**SORCS1 (VPS10 domain-containing receptor SorCS1), Homo sapiens**

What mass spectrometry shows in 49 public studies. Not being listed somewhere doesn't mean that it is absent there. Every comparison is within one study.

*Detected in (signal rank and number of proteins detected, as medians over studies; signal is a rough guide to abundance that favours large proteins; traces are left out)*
prostate tumor xenograft; no. 120 of 1500 (1 study)
aqueous humor; no. 360 of 940 (4 studies, 280 to 430)
cerebrospinal fluid; no. 630 of 1200 (8 studies, middle half 440 to 880)
Mast97 cells; no. 2600 of 8700 (1 study)
frontal cortex; no. 1900 of 4100 (1 study)
heart left ventricle; no. 1600 of 2500 (1 study)
SH-SY5Y cells; no. 2900 of 7500 (10 studies, middle half 2300 to 4200)
NB1 cells; no. 3100 of 8300 (2 studies, 1600 to 4600)
BT12 cells; no. 1600 of 2400 (1 study)
BE(2)-C cells; no. 2700 of 5400 (2 studies, 1400 to 3900)
prefrontal cortex; no. 3900 of 8500 (1 study)
KCNR cells; no. 4000 of 8700 (1 study)
midbrain organoids; no. 3600 of 6300 (1 study)
MAST109 cells; no. 4300 of 8700 (1 study)
SK-MEL-28 cells; no. 5000 of 11000 (1 study)
iPSC-derived dopaminergic neurons; no. 4500 of 8800 (1 study)
white matter; no. 4300 of 6900 (1 study)
hESC-derived organoids; no. 4900 of 7200 (1 study)

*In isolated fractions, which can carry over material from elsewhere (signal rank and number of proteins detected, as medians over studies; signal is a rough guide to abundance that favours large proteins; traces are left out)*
SH-SY5Y cells, plasma membrane; no. 600 of 4600 (1 study)
cerebrospinal fluid, extracellular vesicles; no. 380 of 1300 (1 study)
iPSC-derived cardiomyocytes, culture medium; no. 420 of 1500 (1 study)
IMR-5 cells, plasma membrane; no. 820 of 4500 (1 study)
SH-SY5Y cells, cell surface; no. 610 of 2300 (1 study)
SK-N-BE(2)-C cells, plasma membrane; no. 1300 of 4900 (1 study)

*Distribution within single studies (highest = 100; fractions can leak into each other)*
fractions of HEK293T cells: REEP5-positive ER membrane vesicles 100, microsomes 12, whole 4

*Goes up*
cortical organoids (IDMA medium) vs undifferentiated iPSCs, in 10-week cortical organoids differentiated from human induced pluripotent stem cells vs human induced pluripotent stem cells (UCLiOO017-A-1 line): quantified only in IDMA organoid (n=3)
embryoid body differentiation vs undifferentiated stem cells, in embryoid bodies differentiated from human H9 embryonic stem cells vs human H9 embryonic stem cells: 1.7x (n=3)
day 7 of neuronal induction vs undifferentiated iPSCs, in human iPSC-derived cells carrying doxycycline-inducible NGN2, cultured feeder-free: quantified only in Day 7 neurons (n=3)
day 14 of neuronal induction vs undifferentiated iPSCs, in human iPSC-derived cells carrying doxycycline-inducible NGN2, cultured feeder-free: quantified only in Day 14 neurons (n=3)
day 60 vs day 5 of maturation, cTnC D65A mutant, in human iPSC-derived cardiomyocytes: 5.7x (n=3)
day 4 of differentiation vs day 0 iPSCs, in human Ff-I01 iPSCs differentiated into hepatocyte-like cells in 2D culture: 3.7x (n=2)
day 7 of differentiation vs day 0 iPSCs, in human Ff-I01 iPSCs differentiated into hepatocyte-like cells in 2D culture: 4.6x (n=3)
day 9 of differentiation vs day 0 iPSCs, in human Ff-I01 iPSCs differentiated into hepatocyte-like cells in 2D culture: 3.4x (n=3)
day 21 of differentiation vs day 0 iPSCs, in human Ff-I01 iPSCs differentiated into hepatocyte-like cells in 2D culture: 2.6x (n=3)
retinoic acid (7 days) vs vehicle, in human SH-SY5Y neuroblastoma cells: quantified only in RA 7 d (n=3)
FT671 vs DMSO, undifferentiated, in human SH-SY5Y neuroblastoma cells: 1.6x (n=3)
retinoic acid in 10% FBS for 6 days vs undifferentiated, in human SH-SY5Y neuroblastoma cells: 3.6x (n=3)
retinoic acid then retinoic acid plus TPA in 10% FBS for 6 days vs undifferentiated, in human SH-SY5Y neuroblastoma cells: 5.2x (n=3)
retinoic acid in 3% FBS for 6 days vs undifferentiated, in human SH-SY5Y neuroblastoma cells: 2.5x (n=3)
retinoic acid then retinoic acid plus TPA in 3% FBS for 6 days vs undifferentiated, in human SH-SY5Y neuroblastoma cells: 4.9x (n=3)

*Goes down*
acetaminophen vs DMSO vehicle, in human HepG2 hepatoma cells: 1.8x (n=3)
H1N1 (MOI 5, 5 days) vs mock infection, in human iPSC-derived (KOLF2.1J) neurons differentiated for 21 days: 2.6x (n=3)
HSV-1 (MOI 1, 5 days) vs mock infection, in human iPSC-derived (KOLF2.1J) neurons differentiated for 21 days: 2.2x (n=3)
differentiated vs undifferentiated, wild type, in human SH-SY5Y neuroblastoma cells: 1.9x (n=3)
MPP8 knockout vs non-targeting control, in human SK-N-BE2 neuroblastoma cells expressing Cas9: quantified only in NTC control (n=3)

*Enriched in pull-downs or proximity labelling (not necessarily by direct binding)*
3xFLAG-AMBRA1 pull-down vs 3xFLAG alone, both with pevonedistat, in anti-FLAG pull-downs from human BT-12 atypical teratoid rhabdoid tumor cells: quantified only in BT12 AMBRA1 inhibitor (n=5)